Title: Septin8 Septin-8, Rattus norvegicus

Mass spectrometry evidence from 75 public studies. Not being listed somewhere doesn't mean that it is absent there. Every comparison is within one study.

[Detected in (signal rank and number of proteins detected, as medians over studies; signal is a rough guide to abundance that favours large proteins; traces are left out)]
- cerebellar white matter — #150 of 4900 (1 study)
- cerebellum molecular layer — #150 of 5100 (1 study)
- oligodendrocyte precursor cells — #210 of 3400 (1 study)
- neocortex — #270 of 3300 (1 study)
- nucleus accumbens — #360 of 5900 (2 studies, 360 to 370)
- trigeminal ganglion — #380 of 4800 (1 study)
- medial amygdala — #390 of 4500 (1 study)
- spinal cord — #430 of 5500 (4 studies, 180 to 820)
- brain — #320 of 2800 (6 studies, 260 to 450)
- hippocampus — #550 of 4400 (9 studies, middle half 360 to 700)
- INS-1E cells — #880 of 10000 (1 study)
- medial prefrontal cortex — #620 of 4500 (1 study)
- frontal cortex — #700 of 5800 (2 studies, 450 to 950)
- lateral septum — #570 of 3800 (1 study)
- spinal dorsal horn — #410 of 1700 (1 study)
- cardiac fibroblasts — #620 of 2800 (1 study)
- visual cortex — #510 of 1900 (1 study)
- bone marrow mesenchymal stromal cells — #1000 of 7300 (1 study)
- cerebral cortex — #770 of 3900 (1 study)
- cultured neuronal cells — #1000 of 6300 (1 study)
- C6 cells — #610 of 1300 (1 study)
- glomerulus — #1400 of 6200 (1 study)
- PC12 cells — #1100 of 3600 (3 studies, 560 to 1600)
- cardiomyocyte-neuron co-culture — #900 of 2500 (1 study)
- spleen — #960 of 2600 (1 study)
- NR8383 macrophages — #690 of 1300 (1 study)
- lung — #1400 of 5100 (3 studies, 970 to 1500)
- NR8383 cells — #1300 of 3700 (2 studies, 670 to 1800)
- cochlea — #970 of 2000 (1 study)
- astrocytes — #1400 of 3700 (1 study)
- cardiomyocytes — #1400 of 4000 (3 studies, 1000 to 1700)
- heart ventricle — #1200 of 2100 (1 study)
- atrial cardiomyocytes — #1700 of 4400 (1 study)
- skeletal muscle — #1300 of 2600 (2 studies, 1200 to 1500)
- kidney tubules — #2000 of 5900 (1 study)
- heart — #1300 of 2100 (9 studies, middle half 1000 to 1900)
- submandibular gland — #1900 of 4700 (1 study)
- kidney — #1800 of 4000 (6 studies, 1400 to 2700)
- heart left ventricle — #1700 of 3400 (3 studies, 1600 to 1900)
- primitive heart tube — #2600 of 7100 (1 study)
- prostate — #2000 of 3900 (1 study)
- INS-1 cells — #2500 of 5000 (1 study)
- testis — #2000 of 3000 (4 studies, 1700 to 3600)
- INS-1 832/13 cells — #2200 of 3200 (1 study)
- heart primordium — #4200 of 7200 (1 study)

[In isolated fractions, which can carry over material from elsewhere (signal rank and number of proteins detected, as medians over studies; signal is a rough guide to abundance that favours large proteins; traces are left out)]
- INS-1E cells, cytoplasm — #470 of 6800 (1 study)
- striatum, membranes — #280 of 2400 (1 study)
- prefrontal cortex, synaptosomes — #280 of 1800 (1 study)
- hippocampus, synaptoneurosomes — #460 of 3800 (1 study)
- frontal cortex, synaptosomes — #670 of 6700 (1 study)
- hippocampus, synaptosomes — #390 of 2100 (1 study)
- PC12 cells, culture medium — #390 of 1900 (1 study)
- cultured neuronal cells, culture medium — #590 of 2900 (1 study)
- brain, synaptic vesicles — #600 of 2300 (2 studies, 300 to 910)

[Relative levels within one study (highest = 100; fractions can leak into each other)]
- brain 100, heart 21, lung 16, spleen 15, down to liver 4
- lung 100, skeletal muscle 79, kidney 62, testis 25
- fractions of INS-1E cells: cytoplasm 100, whole 41, nucleus 7, membranes 5

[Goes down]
- anti-HMGB1 antibody vs control IgG, intravitreal injection, in retina of Sprague Dawley rats with episcleral vein occlusion-induced elevated intraocular pressure: quantified only in control IgG (n=5)

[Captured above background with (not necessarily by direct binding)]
- AKAP2 immunoprecipitation vs control IgG, in anti-AKAP2 immunoprecipitations from primary rat cardiac fibroblasts: 4.2x (n=3)

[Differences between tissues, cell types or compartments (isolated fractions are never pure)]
- synaptic vesicle fraction vs synaptosome fraction, in Rattus norvegicus brain: 2.9x lower (n=3)
- cardiac fibroblasts vs cardiomyocytes, in Rattus norvegicus: 2.1x higher (n=3)
- defect callus with scaffold vs contralateral bone, non-diabetic rats, 21 days, in femoral bone tissue of rats: 1.4x higher (n=4)
- cytoplasm vs total lysate, in Rattus norvegicus INS-1E cells: 1.9x higher (n=3)
- membrane fraction vs total lysate, in Rattus norvegicus INS-1E cells: 8.5x lower (n=3)
- nucleus vs total lysate, in Rattus norvegicus INS-1E cells: 6.1x lower (n=3)
- tubules vs glomeruli, after ex vivo perifusion, in Rattus norvegicus: 1.8x lower (n=3)
- liver vs brain, in Rattus norvegicus: 24x lower (n=8, technical repeats)
- lung vs kidney, in Rattus norvegicus: 1.5x higher (n=4)
- testis vs kidney, in Rattus norvegicus: 2.4x lower (n=4)